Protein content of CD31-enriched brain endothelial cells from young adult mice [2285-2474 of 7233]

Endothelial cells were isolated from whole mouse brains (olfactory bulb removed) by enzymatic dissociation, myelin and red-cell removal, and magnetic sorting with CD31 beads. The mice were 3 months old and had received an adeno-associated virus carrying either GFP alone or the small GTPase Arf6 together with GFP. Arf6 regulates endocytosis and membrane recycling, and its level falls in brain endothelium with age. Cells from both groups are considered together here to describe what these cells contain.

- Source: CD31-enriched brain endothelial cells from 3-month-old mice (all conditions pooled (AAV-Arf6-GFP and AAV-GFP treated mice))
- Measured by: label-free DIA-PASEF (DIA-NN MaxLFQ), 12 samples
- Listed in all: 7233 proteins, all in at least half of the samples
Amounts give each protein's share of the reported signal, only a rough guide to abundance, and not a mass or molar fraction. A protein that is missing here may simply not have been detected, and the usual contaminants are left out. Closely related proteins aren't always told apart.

2285. Hacl1 2-hydroxyacyl-CoA lyase 1 [Q9QXE0]; 64 ppm
2286. Tamm41 Phosphatidate cytidylyltransferase, mitochondrial [Q3TUH1]; 64 ppm
2287. Lclat1 Lysocardiolipin acyltransferase 1 [Q3UN02]; 64 ppm
2288. Strbp Spermatid perinuclear RNA-binding protein [Q91WM1]; 64 ppm
2289. Pithd1 PITH domain-containing protein 1 [Q8BWR2]; 64 ppm
2290. Prkar2b cAMP-dependent protein kinase type II-beta regulatory subunit [P31324]; 64 ppm
2291. Apip Methylthioribulose-1-phosphate dehydratase [Q9WVQ5]; 64 ppm
2292. Ddrgk1 DDRGK domain-containing protein 1 [Q80WW9]; 64 ppm
2293. CON238; 64 ppm
2294. Smpd1 Sphingomyelin phosphodiesterase [Q04519]; 64 ppm
2295. Kpna3 Importin subunit alpha-4 [O35344]; 64 ppm
2296. Lars1 Leucine--tRNA ligase, cytoplasmic [Q8BMJ2]; 63 ppm
2297. Bag3 BAG family molecular chaperone regulator 3 [Q9JLV1]; 63 ppm
2298. Gucy1b1 Guanylate cyclase soluble subunit beta-1 [O54865]; 63 ppm
2299. Tm9sf4 Transmembrane 9 superfamily member 4 [Q8BH24]; 63 ppm
2300. Cntn1 Contactin-1 [P12960]; 63 ppm
2301. Wdr37 WD repeat-containing protein 37 [Q8CBE3]; 63 ppm
2302. Pgm3 Phosphoacetylglucosamine mutase [Q9CYR6]; 63 ppm
2303. Gfer FAD-linked sulfhydryl oxidase ALR [P56213]; 63 ppm
2304. Itgb8 Integrin beta-8 [Q0VBD0]; 63 ppm
2305. Ptgis Prostacyclin synthase [O35074]; 63 ppm
2306. Slc6a20a Sodium- and chloride-dependent transporter XTRP3A [Q8VDB9]; 63 ppm
2307. Plcg1 1-phosphatidylinositol 4,5-bisphosphate phosphodiesterase gamma-1 [Q62077]; 63 ppm
2308. Mcts1 Malignant T-cell-amplified sequence 1 [Q9DB27]; 63 ppm
2309. Cstf3 Cleavage stimulation factor subunit 3 [Q99LI7]; 63 ppm
2310. Ncoa5 Nuclear receptor coactivator 5 [Q91W39]; 63 ppm
2311. Hmgb2 High mobility group protein B2 [P30681]; 63 ppm
2312. Rbpms RNA-binding protein with multiple splicing [Q9WVB0]; 63 ppm
2313. Yipf4 Protein YIPF4 [Q8C407]; 63 ppm
2314. Ppp6c Serine/threonine-protein phosphatase 6 catalytic subunit [Q9CQR6]; 63 ppm
2315. Stx6 Syntaxin-6 [Q9JKK1]; 63 ppm
2316. Rangap1 Ran GTPase-activating protein 1 [P46061]; 63 ppm
2317. EGFP Enhanced Green Fluorescent Protein [X00002]; 63 ppm, found in 7 of 12
2318. Acp2 Lysosomal acid phosphatase [P24638]; 62 ppm
2319. Dpysl5 Dihydropyrimidinase-related protein 5 [Q9EQF6]; 62 ppm
2320. Gclm Glutamate--cysteine ligase regulatory subunit [O09172]; 62 ppm
2321. Xpnpep1 Xaa-Pro aminopeptidase 1 [Q6P1B1]; 62 ppm
2322. Hdhd5 Haloacid dehalogenase-like hydrolase domain-containing 5 [Q91WM2]; 62 ppm
2323. B3gat3 Galactosylgalactosylxylosylprotein 3-beta-glucuronosyltransferase 3 [P58158]; 62 ppm
2324. Ubxn2b UBX domain-containing protein 2B [Q0KL01]; 62 ppm
2325. Hdgfl2 Hepatoma-derived growth factor-related protein 2 [Q3UMU9]; 62 ppm
2326. Dcaf8 DDB1- and CUL4-associated factor 8 [Q8N7N5]; 62 ppm
2327. Clpx ATP-dependent clpX-like chaperone, mitochondrial [Q9JHS4]; 62 ppm
2328. Rdh13 Retinol dehydrogenase 13 [Q8CEE7]; 62 ppm
2329. Acbd3 Golgi resident protein GCP60 [Q8BMP6]; 62 ppm
2330. Rfk Riboflavin kinase [Q8CFV9]; 62 ppm
2331. Pnpla6 Patatin-like phospholipase domain-containing protein 6 [Q3TRM4]; 62 ppm
2332. Snrpb2 U2 small nuclear ribonucleoprotein B'' [Q9CQI7]; 62 ppm
2333. Vps53 Vacuolar protein sorting-associated protein 53 homolog [Q8CCB4]; 62 ppm
2334. Ppp2r5a Serine/threonine-protein phosphatase 2A 56 kDa regulatory subunit alpha isoform [Q6PD03]; 62 ppm
2335. Vbp1 Prefoldin subunit 3 [P61759]; 62 ppm
2336. Dpysl4 Dihydropyrimidinase-related protein 4 [O35098]; 62 ppm
2337. Tmem30a Cell cycle control protein 50A [Q8VEK0]; 62 ppm
2338. Gpcpd1 Glycerophosphocholine phosphodiesterase GPCPD1 [Q8C0L9]; 62 ppm
2339. Stim2 Stromal interaction molecule 2 [P83093]; 62 ppm
2340. Ppie Peptidyl-prolyl cis-trans isomerase E [Q9QZH3]; 62 ppm
2341. Slc30a9 Proton-coupled zinc antiporter SLC30A9, mitochondrial [Q5IRJ6]; 62 ppm
2342. A2m Alpha-2-macroglobulin-P [Q6GQT1]; 62 ppm
2343. Pals1 Protein PALS1 [Q9JLB2]; 62 ppm
2344. Sepsecs O-phosphoseryl-tRNA(Sec) selenium transferase [Q6P6M7]; 61 ppm
2345. Ppme1 Protein phosphatase methylesterase 1 [Q8BVQ5]; 61 ppm
2346. Pip4k2a Phosphatidylinositol 5-phosphate 4-kinase type-2 alpha [O70172]; 61 ppm
2347. Ndufa4l2 NADH dehydrogenase [ubiquinone] 1 alpha subcomplex subunit 4-like 2 [Q4FZG9]; 61 ppm
2348. Mt2 Metallothionein-2 [P02798]; 61 ppm
2349. Man2b1 Lysosomal alpha-mannosidase [O09159]; 61 ppm
2350. Pfdn2 Prefoldin subunit 2 [O70591]; 61 ppm
2351. Cdc42ep1 Cdc42 effector protein 1 [Q91W92]; 61 ppm
2352. Msrb2 Methionine-R-sulfoxide reductase B2, mitochondrial [Q78J03]; 61 ppm
2353. Asph Aspartyl/asparaginyl beta-hydroxylase [Q8BSY0]; 61 ppm
2354. Sumo1 Small ubiquitin-related modifier 1 [P63166]; 61 ppm
2355. Plgrkt Plasminogen receptor (KT) [Q9D3P8]; 61 ppm
2356. Hk2 Hexokinase-2 [O08528]; 61 ppm
2357. Armc10 Armadillo repeat-containing protein 10 [Q9D0L7]; 61 ppm
2358. Man2c1 Alpha-mannosidase 2C1 [Q91W89]; 61 ppm
2359. Creld2 Protein disulfide isomerase Creld2 [Q9CYA0]; 61 ppm
2360. Eif3g Eukaryotic translation initiation factor 3 subunit G [Q9Z1D1]; 61 ppm
2361. Cldn1 Claudin-1 [O88551]; 61 ppm
2362. Pik3r1 Phosphatidylinositol 3-kinase regulatory subunit alpha [P26450]; 60 ppm
2363. Gvin1 Interferon-induced very large GTPase 1 [Q80SU7]; 60 ppm
2364. Epn3 Epsin-3 [Q91W69]; 60 ppm
2365. Cops4 COP9 signalosome complex subunit 4 [O88544]; 60 ppm
2366. Des Desmin [P31001]; 60 ppm
2367. Ugt8 2-hydroxyacylsphingosine 1-beta-galactosyltransferase [Q64676]; 60 ppm
2368. Wasl Actin nucleation-promoting factor WASL [Q91YD9]; 60 ppm
2369. Czib CXXC motif containing zinc binding protein [Q8BHG2]; 60 ppm
2370. Get1 Guided entry of tail-anchored proteins factor 1 [Q8K0D7]; 60 ppm
2371. Exoc5 Exocyst complex component 5 [Q3TPX4]; 60 ppm
2372. Creg1 Protein CREG1 [O88668]; 60 ppm
2373. Nudt2 Bis(5'-nucleosyl)-tetraphosphatase [asymmetrical] [P56380]; 60 ppm
2374. Ecpas Proteasome adapter and scaffold protein ECM29 [Q6PDI5]; 60 ppm
2375. Plcl1 Inactive phospholipase C-like protein 1 [Q3USB7]; 60 ppm
2376. Ppig Peptidyl-prolyl cis-trans isomerase G [A2AR02]; 60 ppm
2377. Impdh1 Inosine-5'-monophosphate dehydrogenase 1 [P50096]; 60 ppm
2378. Rps6ka5 Ribosomal protein S6 kinase alpha-5 [Q8C050]; 60 ppm
2379. Arhgef1 Rho guanine nucleotide exchange factor 1 [Q61210]; 60 ppm
2380. Usp19 Ubiquitin carboxyl-terminal hydrolase 19 [Q3UJD6]; 60 ppm
2381. Hkdc1 Hexokinase HKDC1 [Q91W97]; 60 ppm
2382. Tmtc3 Protein O-mannosyl-transferase TMTC3 [Q8BRH0]; 60 ppm
2383. Pomgnt1 Protein O-linked-mannose beta-1,2-N-acetylglucosaminyltransferase 1 [Q91X88]; 60 ppm
2384. Ank2 Ankyrin-2 [Q8C8R3]; 60 ppm
2385. Ppp3r1 Calcineurin subunit B type 1 [Q63810]; 60 ppm
2386. Aak1 AP2-associated protein kinase 1 [Q3UHJ0]; 60 ppm
2387. Hddc2 5'-deoxynucleotidase HDDC2 [Q3SXD3]; 60 ppm
2388. Psmb7 Proteasome subunit beta type-7 [P70195]; 60 ppm
2389. Eif3k Eukaryotic translation initiation factor 3 subunit K [Q9DBZ5]; 60 ppm
2390. Usp7 Ubiquitin carboxyl-terminal hydrolase 7 [Q6A4J8]; 60 ppm
2391. Tmem11 Transmembrane protein 11, mitochondrial [Q8BK08]; 60 ppm
2392. Uqcrq Cytochrome b-c1 complex subunit 8 [Q9CQ69]; 59 ppm
2393. Trappc4 Trafficking protein particle complex subunit 4 [Q9ES56]; 59 ppm
2394. Lpp Lipoma-preferred partner homolog [Q8BFW7]; 59 ppm
2395. Ppp1r9b Neurabin-2 [Q6R891]; 59 ppm
2396. Trim25 E3 ubiquitin/ISG15 ligase TRIM25 [Q61510]; 59 ppm
2397. Atl2 Atlastin-2 [Q6PA06]; 59 ppm
2398. Cnpy4 Protein canopy homolog 4 [Q8BQ47]; 59 ppm
2399. Impdh2 Inosine-5'-monophosphate dehydrogenase 2 [P24547]; 59 ppm
2400. Scin Scinderin [Q60604]; 59 ppm, found in 10 of 12
2401. Smdt1 Essential MCU regulator, mitochondrial [Q9DB10]; 59 ppm
2402. Sf3b6 Splicing factor 3B subunit 6 [P59708]; 59 ppm
2403. Dab2ip Disabled homolog 2-interacting protein [Q3UHC7]; 59 ppm
2404. Slc25a10 Mitochondrial dicarboxylate carrier [Q9QZD8]; 59 ppm
2405. Rbm10 RNA-binding protein 10 [Q99KG3]; 59 ppm
2406. Retreg3 Reticulophagy regulator 3 [Q9CQV4]; 59 ppm
2407. Ipo7 Importin-7 [Q9EPL8]; 59 ppm
2408. Isca1 Iron-sulfur cluster assembly 1 homolog, mitochondrial [Q9D924]; 59 ppm
2409. Fth1 Ferritin heavy chain [P09528]; 59 ppm
2410. Dnaja4 DnaJ homolog subfamily A member 4 [Q9JMC3]; 59 ppm
2411. Crmp1 Dihydropyrimidinase-related protein 1 [P97427]; 59 ppm
2412. Pnn Pinin [O35691]; 59 ppm
2413. Anks1a Ankyrin repeat and SAM domain-containing protein 1A [P59672]; 59 ppm
2414. Abhd11 sn-1-specific diacylglycerol lipase ABHD11 [Q8K4F5]; 58 ppm
2415. Adprs ADP-ribosylhydrolase ARH3 [Q8CG72]; 58 ppm
2416. Rnps1 RNA-binding protein with serine-rich domain 1 [Q99M28]; 58 ppm
2417. Ei24 Etoposide-induced protein 2.4 [Q61070]; 58 ppm
2418. Plaa Phospholipase A-2-activating protein [P27612]; 58 ppm
2419. Kras GTPase KRas [P32883]; 58 ppm
2420. Emc3 ER membrane protein complex subunit 3 [Q99KI3]; 58 ppm
2421. Aaas Aladin [P58742]; 58 ppm
2422. Znf512 Zinc finger protein 512 [Q69Z99]; 58 ppm
2423. Exoc7 Exocyst complex component 7 [O35250]; 58 ppm
2424. Mcee Methylmalonyl-CoA epimerase, mitochondrial [Q9D1I5]; 58 ppm
2425. Rab4b Ras-related protein Rab-4B [Q91ZR1]; 58 ppm
2426. Dnajb1 DnaJ homolog subfamily B member 1 [Q9QYJ3]; 58 ppm
2427. Lgals3 Galectin-3 [P16110]; 58 ppm
2428. Rps6ka1 Ribosomal protein S6 kinase alpha-1 [P18653]; 58 ppm
2429. Tecpr1 Tectonin beta-propeller repeat-containing protein 1 [Q80VP0]; 58 ppm
2430. Stk26/Stk24/Stk25 Serine/threonine-protein kinase 26 [Q99JT2]; 58 ppm
2431. Btd Biotinidase [Q8CIF4]; 58 ppm
2432. Cops8 COP9 signalosome complex subunit 8 [Q8VBV7]; 58 ppm
2433. Edf1 Endothelial differentiation-related factor 1 [Q9JMG1]; 58 ppm
2434. Syt2 Synaptotagmin-2 [P46097]; 58 ppm
2435. Trappc5 Trafficking protein particle complex subunit 5 [Q9CQA1]; 58 ppm
2436. Nop56 Nucleolar protein 56 [Q9D6Z1]; 58 ppm
2437. Lyplal1 Lysophospholipase-like protein 1 [Q3UFF7]; 58 ppm
2438. Tpd52l1 Tumor protein D53 [O54818]; 58 ppm
2439. Vmp1 Vacuole membrane protein 1 [Q99KU0]; 58 ppm
2440. Sdr39u1 Epimerase family protein SDR39U1 [Q5M8N4]; 58 ppm
2441. Timm8b Mitochondrial import inner membrane translocase subunit Tim8 B [P62077]; 58 ppm
2442. Limd1 LIM domain-containing protein 1 [Q9QXD8]; 58 ppm
2443. Smarcc2 SWI/SNF complex subunit SMARCC2 [Q6PDG5]; 58 ppm
2444. Ap3m1 AP-3 complex subunit mu-1 [Q9JKC8]; 58 ppm
2445. Cbs Cystathionine beta-synthase [Q91WT9]; 58 ppm
2446. Snrpc U1 small nuclear ribonucleoprotein C [Q62241]; 58 ppm
2447. Scrn2 Secernin-2 [Q8VCA8]; 58 ppm
2448. Agfg2 Arf-GAP domain and FG repeat-containing protein 2 [Q80WC7]; 58 ppm
2449. Snx27 Sorting nexin-27 [Q3UHD6]; 58 ppm
2450. Tnpo3 Transportin-3 [Q6P2B1]; 57 ppm
2451. Dock7 Dedicator of cytokinesis protein 7 [Q8R1A4]; 57 ppm
2452. Uba5 Ubiquitin-like modifier-activating enzyme 5 [Q8VE47]; 57 ppm
2453. Tubg1 Tubulin gamma-1 chain [P83887]; 57 ppm
2454. Actr3b Actin-related protein 3B [Q641P0]; 57 ppm, found in 7 of 12
2455. Capn1 Calpain-1 catalytic subunit [O35350]; 57 ppm
2456. Sec23b Protein transport protein Sec23B [Q9D662]; 57 ppm
2457. Gosr2 Golgi SNAP receptor complex member 2 [O35166]; 57 ppm
2458. Arhgef15 Rho guanine nucleotide exchange factor 15 [Q5FWH6]; 57 ppm
2459. Arap3 Arf-GAP with Rho-GAP domain, ANK repeat and PH domain-containing protein 3 [Q8R5G7]; 57 ppm
2460. Luc7l3 Luc7-like protein 3 [Q5SUF2]; 57 ppm
2461. Git1 ARF GTPase-activating protein GIT1 [Q68FF6]; 57 ppm
2462. Chp1 Calcineurin B homologous protein 1 [P61022]; 57 ppm
2463. Eif3m Eukaryotic translation initiation factor 3 subunit M [Q99JX4]; 57 ppm
2464. Dhx57 Putative ATP-dependent RNA helicase DHX57 [Q6P5D3]; 57 ppm
2465. Msmo1 Methylsterol monooxygenase 1 [Q9CRA4]; 57 ppm
2466. Pnkp Bifunctional polynucleotide phosphatase/kinase [Q9JLV6]; 57 ppm
2467. Tbc1d4 TBC1 domain family member 4 [Q8BYJ6]; 57 ppm
2468. Gipc3 PDZ domain-containing protein GIPC3 [Q8R5M0]; 57 ppm
2469. Kl Klotho [O35082]; 57 ppm
2470. Cdk5rap2 CDK5 regulatory subunit-associated protein 2 [Q8K389]; 57 ppm
2471. Agl Glycogen debranching enzyme [F8VPN4]; 56 ppm
2472. Cdc42ep4 Cdc42 effector protein 4 [Q9JM96]; 56 ppm
2473. Rbm14 RNA-binding protein 14 [Q8C2Q3]; 56 ppm
2474. Slmap Sarcolemmal membrane-associated protein [Q3URD3]; 56 ppm